## Cavia porcellus RAP1GDS1 (Uncharacterized protein)

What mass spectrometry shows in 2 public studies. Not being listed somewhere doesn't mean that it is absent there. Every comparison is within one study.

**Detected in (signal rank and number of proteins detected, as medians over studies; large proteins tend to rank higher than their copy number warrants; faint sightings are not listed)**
• retina  #270 of 6600 (1 study)
• choroid  #840 of 6700 (1 study)
• cochlea  #430 of 1300 (1 study)
• sclera  #1100 of 6100 (1 study)